## Mus musculus Slc30a10, Calcium/manganese antiporter SLC30A10 [Q3UVU3]

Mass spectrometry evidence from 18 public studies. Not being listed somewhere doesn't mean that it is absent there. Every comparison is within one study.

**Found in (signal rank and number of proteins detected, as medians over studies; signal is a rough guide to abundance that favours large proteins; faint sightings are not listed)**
• hypothalamus — no. 3800 of 6000 (1 study)
• thalamus — no. 4700 of 8800 (1 study)
• liver — no. 4200 of 6700 (12 studies, middle half 3100 to 4600)
• brain — no. 5400 of 8300 (2 studies, 3900 to 6900)

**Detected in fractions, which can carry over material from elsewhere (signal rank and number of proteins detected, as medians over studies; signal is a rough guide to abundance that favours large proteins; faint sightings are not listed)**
• striatum, synaptosomes — no. 1300 of 7800 (1 study)

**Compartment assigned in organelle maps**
• plasma membrane — cortical neurons, liver

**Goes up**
• NPLC0393 vs no NPLC0393, both with CCl4 — liver of male C57BL/6 mice — 1.4x (n=3)
• p62 T352A knock-in vs p62 wild type, both with hepatocyte Atg7 knockout — cytoplasmic fraction of livers from 3-month-old C57BL/6 mice — 5.1x

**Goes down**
• wild-type C. rodentium-attached cells (6 dpi) vs uninfected — EpCAM+ colonic epithelial cells sorted from distal colon of C57BL/6 mice — 6.8x (n=3)
• CRM12 C. rodentium-attached cells (6 dpi) vs uninfected — EpCAM+ colonic epithelial cells sorted from distal colon of C57BL/6 mice — 5.4x (n=3)
• CDAHFD vs regular chow — liver of mice — 1.6x (n=6)
• CCl4 vs olive oil control — liver of male C57BL/6 mice — 1.5x (n=3)
• hepatocyte Tsc1 knockout vs wild type — livers of adult female mice after 24 h fasting — 1.4x (n=4)
• hepatocyte Tsc1 knockout with RagA GTP vs wild type — livers of adult female mice after 24 h fasting — 2.7x (n=4)
• hepatocyte-specific Atg7 knockout vs control — cytoplasmic fraction of livers from 3-month-old C57BL/6 mice — 3.8x